GATD1, Glutamine amidotransferase-like class 1 domain-containing protein 1 in Homo sapiens (entries 1 to 257 of 514)

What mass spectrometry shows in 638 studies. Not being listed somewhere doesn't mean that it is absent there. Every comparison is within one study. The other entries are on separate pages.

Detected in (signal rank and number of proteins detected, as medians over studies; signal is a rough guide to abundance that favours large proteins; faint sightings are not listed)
• SW1990 cells  #260 of 7000 (1 study)
• pelvis  #450 of 5400 (1 study)
• pelvis bone marrow  #510 of 5500 (1 study)
• skull  #600 of 5100 (1 study)
• vertebra bone marrow  #680 of 5400 (1 study)
• motor cortex  #590 of 3000 (1 study)
• vertebra  #840 of 5700 (1 study)
• iPSC-derived dopaminergic neurons  #1200 of 8800 (1 study)
• skin organoid epidermis  #1100 of 7100 (1 study)
• cultured adipocytes  #1100 of 6000 (1 study)
• iPSC-derived macrophages  #1100 of 5300 (3 studies, 980 to 1900)
• skull bone marrow  #1000 of 4300 (1 study)
• aortic smooth muscle cells  #1100 of 5300 (1 study)
• endothelial colony forming cells  #1500 of 8300 (1 study)
• brain  #1200 of 4900 (4 studies, 860 to 2900)
• cardiac endothelial cells  #1600 of 8400 (1 study)
• NCI-H660 cells  #1700 of 9500 (1 study)
• SK-MEL-147 cells  #1600 of 8000 (1 study)
• medulloblastoma tumor  #1600 of 8300 (1 study)
• occipital cortex  #1100 of 3800 (1 study)
• cancer-associated fibroblasts  #1500 of 6700 (2 studies)
• induced neurons  #1600 of 7600 (3 studies, 1600 to 3300)
• cancer cell lines  #1500 of 6600 (1 study)
• leukemic stem/progenitor cells  #1700 of 7800 (1 study)
• lung endothelial cells  #1800 of 8500 (1 study)
• Flp-In 293 cells  #1700 of 7700 (1 study)
• kidney endothelial cells  #1800 of 8500 (1 study)
• liver endothelial cells  #1800 of 8400 (1 study)
• IMR-90 cells  #1700 of 7500 (1 study)
• placenta  #990 of 2500 (1 study)
• parietal cortex  #1200 of 3700 (1 study)
• OV81.2 cells  #1700 of 7200 (1 study)
• dental pulp stem cells  #1400 of 4400 (1 study)
• iPSC-derived myoblasts  #1600 of 5700 (1 study)
• H441 cells  #1800 of 7700 (2 studies, 1700 to 2000)
• glioblastoma cells  #1800 of 7200 (3 studies, 1100 to 3900)
• aortic endothelial cells  #2000 of 8600 (1 study)
• medulloblastoma  #1900 of 7700 (2 studies, 1600 to 2200)
• temporal lobe  #1300 of 3800 (1 study)
• HEK293A cells  #1400 of 4400 (1 study)
• platelets  #1300 of 3800 (2 studies, 1200 to 1500)
• brain endothelial cells  #2000 of 8500 (1 study)
• mobilized peripheral blood CD34+ cells  #2000 of 8300 (1 study)
• differentiated neural progenitor cells  #1700 of 5900 (1 study)
• blood outgrowth endothelial cells  #2000 of 8300 (1 study)
• iPSC-derived neurons  #1900 of 6900 (5 studies, 1400 to 3900)
• cholangiocytes  #1900 of 7500 (1 study)
• telencephalic organoids  #1700 of 5900 (1 study)
• H4 cells  #1600 of 5100 (1 study)
• HFF-1 cells  #1800 of 6500 (2 studies, 1600 to 2100)
• QBI-293 cells  #1900 of 7000 (1 study)
• peripheral blood mononuclear cells  #1800 of 5900 (2 studies, 1300 to 2300)
• cerebral cortex  #1800 of 5600 (3 studies, 1500 to 3100)
• HMy2.C1R cells  #2100 of 7700 (1 study)
• medulla oblongata  #1300 of 2900 (1 study)
• colorectal tumor  #2200 of 8000 (2 studies, 1200 to 3200)
• Panc-1 cells  #2100 of 7200 (4 studies, 1400 to 2800)
• trigeminal ganglion  #1200 of 2300 (1 study)
• EGI-1 cells  #1900 of 5800 (1 study)
• teratoma  #1500 of 3400 (1 study)
• KM12 cells  #2100 of 6700 (1 study)
• iPSC-derived microglia  #1700 of 4800 (4 studies, 1300 to 3400)
• frontal cortex  #1600 of 3900 (4 studies, 1200 to 1800)
• microglia  #2200 of 7200 (1 study)
• DU145 cells  #2000 of 6200 (2 studies, 1700 to 2300)
• mature monocyte-derived dendritic cells (Homo sapiens with human herpesvirus 1)  #1600 of 3800 (1 study)
• SW1463 cells  #2400 of 8600 (1 study)
• iPSC-derived midbrain dopaminergic neurons  #2100 of 6800 (2 studies, 2100 to 2200)
• myotubes  #1800 of 4800 (1 study)
• lung tumor  #2100 of 6600 (3 studies, 2000 to 4900)
• meninges  #1400 of 2800 (2 studies)
• meningioma  #1200 of 2100 (1 study)
• mature monocyte-derived dendritic cells (Homo sapiens with human herpesvirus 2)  #1700 of 3800 (1 study)
• BLM cells  #2400 of 7700 (1 study)
• jejunal mucosa  #2200 of 6400 (1 study)
• SNU-387 cells  #2200 of 6300 (2 studies, 1300 to 3000)
• T-REx-293 cells  #2600 of 8900 (1 study)
• pluripotent stem cell-derived neurons  #1700 of 4100 (1 study)
• pancreatic islets  #2000 of 5200 (2 studies, 1800 to 2100)
• adrenal gland  #2200 of 6300 (3 studies, 2100 to 4500)
• coronary artery endothelial cells  #1900 of 4800 (2 studies, 1600 to 2200)
• articular chondrocytes  #2300 of 7200 (1 study)
• monocyte-derived mature dendritic cells (Homo sapiens with Human alphaherpesvirus 1)  #1700 of 3900 (1 study)
• jejunal enteroids  #2300 of 6700 (1 study)
• breast  #2400 of 7300 (1 study)
• stratum corneum  #1700 of 3500 (1 study)
• skin fibroblasts  #1900 of 4500 (3 studies, 1400 to 2500)
• MD55A3 cells  #2500 of 7700 (1 study)
• synovial fibroblasts  #2200 of 6000 (1 study)
• H1299 cells  #2400 of 7300 (3 studies, 2000 to 3800)
• middle temporal gyrus  #1600 of 3200 (1 study)
• monocyte-derived mature dendritic cells (Homo sapiens with Human alphaherpesvirus 2)  #1800 of 3900 (1 study)
• lymphoma cell lines  #2700 of 9100 (1 study)
• BT-474 cells  #2500 of 8000 (2 studies, 2500 to 2600)
• organotypic epidermis  #2300 of 6700 (1 study)
• dentate gyrus  #2000 of 4900 (1 study)
• HUVEC  #2500 of 7500 (4 studies, 1700 to 4300)
• premotor cortex  #1700 of 3700 (1 study)
• mammary xenograft tumor (Homo sapiens with Mus musculus)  #2600 of 8100 (1 study)
• skeletal muscle fibers  #1500 of 2800 (2 studies, 1500 to 1600)
• intermediate monocytes  #1900 of 4100 (1 study)
• colon cancer cells  #2300 of 6100 (1 study)
• sensorimotor cortex  #1700 of 3200 (1 study)
• neurons  #2300 of 5800 (1 study)
• OCI-Ly1 cells  #2700 of 7900 (1 study)
• U-87 MG cells  #2600 of 7400 (3 studies, 1800 to 4000)
• OVCAR-3 cells  #2800 of 8700 (2 studies)
• substantia nigra  #2100 of 5000 (2 studies, 1200 to 3100)
• tonsil  #2100 of 5000 (1 study)
• EA.hy926 cells  #2700 of 7900 (2 studies, 2300 to 3100)
• T cells  #2000 of 4400 (3 studies, 1200 to 3100)
• chronic lymphocytic leukemia cells  #2000 of 4000 (2 studies, 1600 to 2300)
• double-positive cells  #2300 of 5800 (1 study)
• cerebellum  #1800 of 3600 (2 studies, 1800 to 1900)
• T47D cells  #2400 of 5900 (3 studies, 2300 to 4500)
• kidney  #2000 of 4200 (4 studies, 1500 to 2500)
• cytotrophoblast progenitor cells  #1700 of 2900 (1 study)
• OCI-AML3 cells  #2100 of 4500 (2 studies, 1100 to 3000)
• circulating osteoprogenitor cells  #1700 of 2900 (1 study)
• thyroid gland  #2000 of 4100 (2 studies, 1900 to 2100)
• pancreatic neuroendocrine neoplasm  #2600 of 7000 (1 study)
• femoral artery  #1900 of 3600 (1 study)
• DAOY cells  #2700 of 7000 (1 study)
• RPE1 cells  #2300 of 5100 (2 studies, 1400 to 3200)
• differentiated neurons  #1800 of 3200 (1 study)
• primary hepatocytes  #2400 of 5400 (2 studies, 2200 to 2500)
• anterior lens capsule  #2400 of 5500 (1 study)
• internal thoracic artery endothelial cells  #1800 of 3000 (1 study)
• SKM-1 cells  #2500 of 6000 (1 study)
• prostate  #2200 of 4700 (2 studies, 1600 to 2800)
• LS174T cells  #2500 of 6000 (1 study)
• MEG-01 cells  #2800 of 7300 (2 studies, 1800 to 3700)
• macrophages  #2000 of 3900 (1 study)
• monocyte-derived macrophages  #2500 of 5800 (4 studies, 1700 to 3100)
• aortic valve  #2000 of 3800 (1 study)
• myospheres  #1600 of 2500 (1 study)
• LM3 cells  #2400 of 5300 (1 study)
• SK-OV-3 cells  #1900 of 3300 (2 studies, 1100 to 2700)
• PC-3 cells  #2800 of 7200 (6 studies, 2000 to 5000)
• blood neutrophils  #2100 of 4100 (5 studies, 1800 to 3000)
• prefrontal cortex  #3000 of 8500 (1 study)
• thoracic aorta  #2700 of 6800 (1 study)
• OV231 cells  #2800 of 7200 (1 study)
• perirhinal cortex  #2300 of 4900 (1 study)
• HEK293T cells  #2600 of 6000 (30 studies, middle half 2100 to 3400)
• MV4-11 cells  #2700 of 6700 (5 studies, 2400 to 4400)
• entorhinal cortex  #2300 of 4800 (1 study)
• pancreatic stroma  #2400 of 5300 (1 study)
• BJ-5ta cells  #2700 of 6400 (1 study)
• hippocampal graft (Homo sapiens with Mus musculus)  #2900 of 7600 (1 study)
• naive T cells  #2500 of 5400 (1 study)
• bronchial epithelial cells  #2500 of 5500 (1 study)
• MRC-5 cells  #2600 of 5900 (1 study)
• RCC4 cells  #2700 of 6300 (1 study)
• NT2-D1 cells  #2300 of 4800 (1 study)
• HT-29 cells  #2900 of 7500 (5 studies, 2100 to 4100)
• pancreatic cancer cell lines  #2000 of 3500 (1 study)
• high-grade glioma  #2300 of 4600 (1 study)
• dermal fibroblasts  #2600 of 5800 (6 studies, 1900 to 4000)
• kidney organoids  #2100 of 3800 (2 studies, 2000 to 2200)
• AGS cells  #2500 of 5300 (3 studies, 2200 to 5000)
• left ventricle  #2700 of 6200 (3 studies, 2100 to 3400)
• MRC-5 cells (Homo sapiens with Simian adenovirus Y25 with Severe acute respiratory syndrome coronavirus 2)  #2600 of 5900 (1 study)
• bone marrow mesenchymal stromal cells  #2600 of 5800 (1 study)
• iPSC-derived astrocytes (Homo sapiens with JC polyomavirus)  #3000 of 7600 (1 study)
• MM.1S cells  #2700 of 6400 (6 studies, 2300 to 4900)
• CA1 region of hippocampus  #2500 of 5300 (1 study)
• hippocampus  #2200 of 4200 (3 studies, 1600 to 2800)
• exocrine pancreas parenchyma  #2600 of 5900 (1 study)
• SW480 and SW620 cells  #2100 of 3700 (1 study)
• iPSC-derived endothelial cells  #2800 of 6700 (1 study)
• SW480 cells  #3000 of 7400 (6 studies, 2200 to 4400)
• temporal cortex  #2500 of 5300 (1 study)
• pancreatic tumor  #3200 of 8200 (2 studies, 2900 to 3400)
• keratinocytes  #2300 of 4500 (2 studies, 2300 to 2400)
• K562 cells  #2900 of 7000 (15 studies, middle half 2600 to 3800)
• iPSC-derived astrocytes  #2900 of 6800 (4 studies, 2600 to 4200)
• bronchial epithelial cells (Homo sapiens with Severe acute respiratory syndrome coronavirus 2)  #2600 of 5400 (1 study)
• HEK293 Flp-In cells  #3200 of 8400 (1 study)
• brown adipocytes  #2000 of 3100 (1 study)
• iPSC-derived midbrain progenitor cells  #2900 of 6700 (1 study)
• A431 cells  #2800 of 6200 (4 studies, 1700 to 3200)
• N/TERT keratinocytes  #2400 of 4700 (1 study)
• COR-L24 cells  #3300 of 8500 (1 study)
• mature monocyte-derived dendritic cells  #2200 of 3800 (1 study)
• MIA PaCa-2 cells  #3000 of 6800 (5 studies, 1800 to 4800)
• blood  #2100 of 3400 (1 study)
• cerebral organoids  #3000 of 6800 (5 studies, 860 to 4700)
• RD cells  #3200 of 7700 (2 studies, 2300 to 4100)
• mesenchymal stem cells  #2600 of 5100 (2 studies, 1700 to 3500)
• LNCaP cells  #2900 of 6400 (4 studies, 2100 to 3400)
• monocyte-derived mature dendritic cells  #2300 of 3900 (1 study)
• stem cell-derived islets  #2500 of 4700 (1 study)
• neuroepithelial stem cells  #2100 of 3200 (1 study)
• THP-1 macrophages (Homo sapiens with Vaccinia virus)  #3100 of 7200 (1 study)
• HMEC-1 cells  #2100 of 3300 (1 study)
• iPSC-derived cardiomyocytes  #2900 of 6400 (4 studies, 2000 to 3500)
• bronchial epithelial cells (Homo sapiens with Severe acute respiratory syndrome-related coronavirus)  #2700 of 5400 (1 study)
• endometrium  #2300 of 4000 (1 study)
• monocytes  #2200 of 3400 (2 studies, 1800 to 2500)
• BT-20 cells  #2300 of 4000 (1 study)
• cartilage chondrocytes  #2100 of 3100 (1 study)
• lung microvascular endothelial cells  #2500 of 4600 (1 study)
• sperm  #2600 of 5000 (4 studies, 2300 to 2900)
• THP-1 macrophages  #2800 of 5500 (3 studies, 2700 to 3100)
• MCF-7 cells  #3100 of 6700 (12 studies, middle half 2800 to 4600)
• OPM-2 cells  #3400 of 8100 (1 study)
• HAP1 cells  #3200 of 7100 (7 studies, 2100 to 4800)
• SUM159PT cells  #2900 of 6000 (2 studies, 2800 to 3000)
• HepG2 cells  #3200 of 7200 (15 studies, middle half 2800 to 3400)
• colorectal adenoma  #3000 of 6300 (2 studies, 2500 to 3400)
• subcutaneous adipose tissue  #2600 of 4800 (2 studies)
• exocrine pancreas  #3100 of 6700 (1 study)
• kidney tubulointerstitium  #3100 of 6800 (1 study)
• brain organoids (Homo sapiens with Oropouche virus)  #2700 of 5200 (1 study)
• OECM-1 cells  #3100 of 6700 (1 study)
• BT40 cells  #2600 of 4600 (1 study)
• HMC3 cells  #3400 of 8100 (2 studies, 3200 to 3700)
• HEK293 cells  #3200 of 7100 (28 studies, middle half 2200 to 3700)
• bronchoalveolar lavage fluid  #2600 of 4600 (1 study)
• lung  #3300 of 7300 (4 studies, 2100 to 3900)
• granulosa cells  #2800 of 5200 (2 studies, 2400 to 3100)
• SK-MEL-28 cells  #4000 of 11000 (1 study)
• UM-UC-3 cells  #2800 of 5200 (1 study)
• THP-1 cells  #3000 of 6200 (6 studies, 2500 to 3800)
• A549 cells (Homo sapiens with Influenza A virus)  #3600 of 8600 (3 studies, 3000 to 5500)
• MO3.13 cells  #2200 of 3200 (1 study)
• AML cells  #3000 of 6000 (3 studies, 2100 to 4500)
• jejunal enterocytes  #3100 of 6200 (1 study)
• SW620 cells  #3200 of 6800 (3 studies, 3200 to 3600)
• brain microvascular endothelial cells  #2800 of 5100 (4 studies, 2100 to 3400)
• iPSC-derived cortical neurons  #2900 of 5500 (2 studies, 2700 to 3100)
• A375 cells  #3400 of 7400 (6 studies, 2700 to 6100)
• head and neck squamous cell carcinoma tumor  #3800 of 9200 (1 study)
• pancreas  #3100 of 6300 (2 studies, 1900 to 4400)
• liver spheroids  #3100 of 5900 (1 study)
• ovarian tumor  #3400 of 7300 (3 studies, 2800 to 3600)
• HL-60 cells  #2700 of 4800 (2 studies, 1500 to 4000)
• intestinal organoid monolayers (Homo sapiens with microbial community)  #3200 of 6300 (1 study)
• skeletal muscle myotubes  #2400 of 3600 (1 study)
• hTERT RPE-1 cells  #3400 of 7100 (3 studies, 2100 to 4600)
• Jurkat cells  #3200 of 6500 (13 studies, middle half 2800 to 3700)
• skin  #2400 of 3700 (5 studies, 1500 to 3100)
• A431/CCKBR cells  #2400 of 3500 (1 study)
• breast tumor  #3100 of 5800 (2 studies, 1800 to 4300)
• LGG275 astrocytoma cells  #2900 of 5300 (1 study)
• esophagus  #3100 of 5900 (2 studies, 2800 to 3500)
• bone marrow stromal stem cells  #2500 of 3700 (1 study)
• liver  #2900 of 5000 (10 studies, middle half 2800 to 3200)
• PL-21 cells  #3100 of 5700 (1 study)
• umbilical vein endothelial cells  #3100 of 5900 (3 studies, 3000 to 3500)
• BeWo b30 cells  #2600 of 4000 (1 study)
• peripheral blood leukocytes  #2600 of 4100 (1 study)
• HK-2 cells  #2800 of 4600 (2 studies, 2700 to 2900)
• MDA-MB-231 cells  #3300 of 6300 (14 studies, middle half 2100 to 4400)
• induced pluripotent stem cells  #3700 of 7900 (8 studies, middle half 3300 to 4000)
• PSN1 cells  #3900 of 8900 (1 study)